Protein content of cultured human dermal microvascular endothelial cells (vehicle-treated) [1-208 of 6466]

Microvascular endothelial cells were isolated from human foreskin dermis, enriched with CD31 beads and grown in endothelial growth medium. These are the vehicle-treated (DMSO, 1 h) control cultures from a study of how BRAF inhibitors used against melanoma act on blood vessel lining. Whole-cell lysates were digested, labelled with isobaric tags and fractionated before measurement.

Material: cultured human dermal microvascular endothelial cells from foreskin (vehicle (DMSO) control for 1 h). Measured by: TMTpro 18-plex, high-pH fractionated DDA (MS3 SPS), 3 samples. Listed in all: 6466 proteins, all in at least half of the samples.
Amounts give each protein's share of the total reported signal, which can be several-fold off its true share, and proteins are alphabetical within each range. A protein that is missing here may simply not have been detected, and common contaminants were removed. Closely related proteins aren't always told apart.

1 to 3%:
AHNAK (Neuroblast differentiation-associated protein AHNAK).

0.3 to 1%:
ACTB (Actin, cytoplasmic 1); DYNC1H1 (Cytoplasmic dynein 1 heavy chain 1); FLNA (Filamin-A); FLNB (Filamin-B); MACF1 (Microtubule-actin cross-linking factor 1, isoforms 1/2/3/4/5); MYH9 (Myosin-9); PLEC (Plectin); SPTAN1 (Spectrin alpha chain, non-erythrocytic 1); TLN1 (Talin-1); TUBA1C (Tubulin alpha-1C chain); VIM (Vimentin).

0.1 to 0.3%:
ACLY (ATP-citrate synthase); ACTN4 (Alpha-actinin-4); AHNAK2 (Protein AHNAK2); AKAP12 (A-kinase anchor protein 12); ALDOA (Fructose-bisphosphate aldolase A); ANXA2 (Annexin A2); ATP1A1 (Sodium/potassium-transporting ATPase subunit alpha-1); ATP5F1A (ATP synthase F(1) complex subunit alpha, mitochondrial); CAD (Multifunctional protein CAD); CALR (Calreticulin); CANX (Calnexin); CAP1 (Adenylyl cyclase-associated protein 1); CCT5 (T-complex protein 1 subunit epsilon); CCT6A (T-complex protein 1 subunit zeta); CLTC (Clathrin heavy chain 1); COPA (Coatomer subunit alpha); COPB2 (Coatomer subunit beta'); CTNNA1 (Catenin alpha-1); DPYSL2 (Dihydropyrimidinase-related protein 2); DST (Dystonin); DYSF (Dysferlin).
EEF1A1 (Elongation factor 1-alpha 1); EEF2 (Elongation factor 2); ENO1 (Alpha-enolase); EPRS1 (Bifunctional glutamate/proline--tRNA ligase); FASN (Fatty acid synthase); FN1 (Fibronectin); GAPDH (Glyceraldehyde-3-phosphate dehydrogenase); GCN1 (Stalled ribosome sensor GCN1); H2AC20 (Histone H2A type 2-C); HDLBP (Vigilin); HNRNPA2B1 (Heterogeneous nuclear ribonucleoproteins A2/B1); HNRNPK (Heterogeneous nuclear ribonucleoprotein K); HSP90AB1 (Heat shock protein HSP 90-beta); HSP90B1 (Endoplasmin); HSPA4 (Heat shock 70 kDa protein 4); HSPA5 (Endoplasmic reticulum chaperone BiP); HSPA8 (Heat shock cognate 71 kDa protein); HSPD1 (60 kDa heat shock protein, mitochondrial); HSPG2 (Basement membrane-specific heparan sulfate proteoglycan core protein); HYOU1 (Hypoxia up-regulated protein 1); IQGAP1 (Ras GTPase-activating-like protein IQGAP1).
KTN1 (Kinectin); LMNA (Prelamin-A/C); LMNB1 (Lamin-B1); LRPPRC (Leucine-rich PPR motif-containing protein, mitochondrial); MAP1B (Microtubule-associated protein 1B); MAP4 (Microtubule-associated protein 4); MMRN1 (Multimerin-1); MSN (Moesin); MVP (Major vault protein); MYH10 (Myosin-10); MYOF (Myoferlin); NAMPT (Nicotinamide phosphoribosyltransferase); NCL (Nucleolin); NES (Nestin); NNT (NAD(P) transhydrogenase, mitochondrial); NUMA1 (Nuclear mitotic apparatus protein 1); P4HB (Protein disulfide-isomerase); PDIA3 (Protein disulfide-isomerase A3); PDIA4 (Protein disulfide-isomerase A4); PGK1 (Phosphoglycerate kinase 1); PKM (Pyruvate kinase PKM).
PLS3 (Plastin-3); PPIA (Peptidyl-prolyl cis-trans isomerase A); PRDX1 (Peroxiredoxin-1); PRKDC (DNA-dependent protein kinase catalytic subunit); PRPF8 (Pre-mRNA-processing-splicing factor 8); RANBP2 (E3 SUMO-protein ligase RanBP2); RRBP1 (Ribosome-binding protein 1); SNRNP200 (U5 small nuclear ribonucleoprotein 200 kDa helicase); SPTBN1 (Spectrin beta chain, non-erythrocytic 1); STIP1 (Stress-induced-phosphoprotein 1); TGM2 (Protein-glutamine gamma-glutamyltransferase 2); THBS1 (Thrombospondin-1); TPI1 (Triosephosphate isomerase); TPR (Nucleoprotein TPR); TUBB4B (Tubulin beta-4B chain); UBA1 (Ubiquitin-like modifier-activating enzyme 1); UBA52 (Ubiquitin-ribosomal protein eL40 fusion protein); UTRN (Utrophin); VCL (Vinculin); VCP (Transitional endoplasmic reticulum ATPase); VWF (von Willebrand factor).
XRCC6 (X-ray repair cross-complementing protein 6); YWHAE (14-3-3 protein epsilon).

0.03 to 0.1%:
AARS1 (Alanine--tRNA ligase, cytoplasmic); ACTA2 (Actin, aortic smooth muscle); ACTN1 (Alpha-actinin-1); ALDH1A1 (Aldehyde dehydrogenase 1A1); ANXA1 (Annexin A1); ANXA6 (Annexin A6); AP1B1 (AP-1 complex subunit beta-1); AP3B1 (AP-3 complex subunit beta-1); ATP2A2 (Sarcoplasmic/endoplasmic reticulum calcium ATPase 2); CALD1 (Caldesmon); CALU (Calumenin); CAND1 (Cullin-associated NEDD8-dissociated protein 1); CAVIN1 (Caveolae-associated protein 1); CAVIN2 (Caveolae-associated protein 2); CCT2 (T-complex protein 1 subunit beta); CCT3 (T-complex protein 1 subunit gamma); CCT4 (T-complex protein 1 subunit delta); CCT7 (T-complex protein 1 subunit eta); CCT8 (T-complex protein 1 subunit theta); CDC42BPB (Serine/threonine-protein kinase MRCK beta); CFL1 (Cofilin-1); CKAP4 (Cytoskeleton-associated protein 4); CKAP5 (Cytoskeleton-associated protein 5).
DDX3X (ATP-dependent RNA helicase DDX3X); DHX15 (ATP-dependent RNA helicase DHX15); DHX9 (ATP-dependent RNA helicase A); DNAJC13 (DnaJ homolog subfamily C member 13); DOCK9 (Dedicator of cytokinesis protein 9); DSP (Desmoplakin); EEA1 (Early endosome antigen 1); EEF1G (Elongation factor 1-gamma); EFTUD2 (116 kDa U5 small nuclear ribonucleoprotein component); EHD4 (EH domain-containing protein 4); EIF3A (Eukaryotic translation initiation factor 3 subunit A); EIF4G1 (Eukaryotic translation initiation factor 4 gamma 1); EIF5B (Eukaryotic translation initiation factor 5B); EPB41L2 (Band 4.1-like protein 2); FABP4 (Fatty acid-binding protein, adipocyte); FLII (Protein flightless-1 homolog); GANAB (Neutral alpha-glucosidase AB); GART (Trifunctional purine biosynthetic protein adenosine-3); GOLGB1 (Golgin subfamily B member 1); H2BC21 (Histone H2B type 2-E); H3-3A (Histone H3.3); H4C1 (Histone H4); HADHA (Trifunctional enzyme subunit alpha, mitochondrial).
HNRNPC (Heterogeneous nuclear ribonucleoproteins C1/C2); HNRNPM (Heterogeneous nuclear ribonucleoprotein M); HNRNPU (Heterogeneous nuclear ribonucleoprotein U); HSP90AA1 (Heat shock protein HSP 90-alpha); HSPA9 (Stress-70 protein, mitochondrial); HUWE1 (E3 ubiquitin-protein ligase HUWE1); IARS1 (Isoleucine--tRNA ligase, cytoplasmic); ILF3 (Interleukin enhancer-binding factor 3); IMMT (MICOS complex subunit MIC60); KIF5B (Kinesin-1 heavy chain); KPNB1 (Importin subunit beta-1); KRT7 (Keratin, type II cytoskeletal 7); LAMA4 (Laminin subunit alpha-4); LARS1 (Leucine--tRNA ligase, cytoplasmic); LDHA (L-lactate dehydrogenase A chain); LDHB (L-lactate dehydrogenase B chain); LGALS1 (Galectin-1); MARCKS (Myristoylated alanine-rich C-kinase substrate); MTHFD1 (C-1-tetrahydrofolate synthase, cytoplasmic); MYO1C (Unconventional myosin-Ic); NPEPPS (Puromycin-sensitive aminopeptidase); NPM1 (Nucleophosmin); PARP1 (Poly [ADP-ribose] polymerase 1).
PFKP (ATP-dependent 6-phosphofructokinase, platelet type); PFN1 (Profilin-1); PGAM1 (Phosphoglycerate mutase 1); PSMC2 (26S proteasome regulatory subunit 7); PSMD1 (26S proteasome non-ATPase regulatory subunit 1); PYGL (Glycogen phosphorylase, liver form); RAI14 (Ankycorbin); RNF213 (E3 ubiquitin-protein ligase RNF213); RPL13A (Large ribosomal subunit protein uL13); RPL3 (Large ribosomal subunit protein uL3); RPL7A (Large ribosomal subunit protein eL8); RPN1 (Dolichyl-diphosphooligosaccharide--protein glycosyltransferase subunit 1); RPS2 (Small ribosomal subunit protein uS5); RPS3 (Small ribosomal subunit protein uS3); SERBP1 (SERPINE1 mRNA-binding protein 1); SERPINH1 (Serpin H1); SF3B1 (Splicing factor 3B subunit 1); SF3B3 (Splicing factor 3B subunit 3); SFPQ (Splicing factor, proline- and glutamine-rich); SLK (STE20-like serine/threonine-protein kinase); SND1 (Staphylococcal nuclease domain-containing protein 1); SYNCRIP (Heterogeneous nuclear ribonucleoprotein Q); SYNE2 (Nesprin-2).
TALDO1 (Transaldolase); TCP1 (T-complex protein 1 subunit alpha); TKT (Transketolase); TOP2B (DNA topoisomerase 2-beta); TXNDC5 (Thioredoxin domain-containing protein 5); UBR4 (E3 ubiquitin-protein ligase UBR4); UGGT1 (UDP-glucose:glycoprotein glucosyltransferase 1); UGP2 (UTP--glucose-1-phosphate uridylyltransferase); USP5 (Ubiquitin carboxyl-terminal hydrolase 5); USP9X (Ubiquitin carboxyl-terminal hydrolase 9X); VARS1 (Valine--tRNA ligase); VPS13C (Intermembrane lipid transfer protein VPS13C); VPS35 (Vacuolar protein sorting-associated protein 35); XPO1 (Exportin-1); XRCC5 (X-ray repair cross-complementing protein 5); YARS1 (Tyrosine--tRNA ligase, cytoplasmic); YWHAH (14-3-3 protein eta); YWHAZ (14-3-3 protein zeta/delta).

Large scaffold and cytoskeletal proteins such as AHNAK, vimentin, non-muscle myosin, plectin and filamins lead the list, as expected for adherent cells. Endothelial identity shows in von Willebrand factor and multimerin-1, both stored in Weibel-Palade bodies, among the most abundant proteins. Matrix proteins such as perlecan, fibronectin and thrombospondin-1 reflect what the monolayer deposits in culture. Values are shares of total protein signal, not absolute amounts.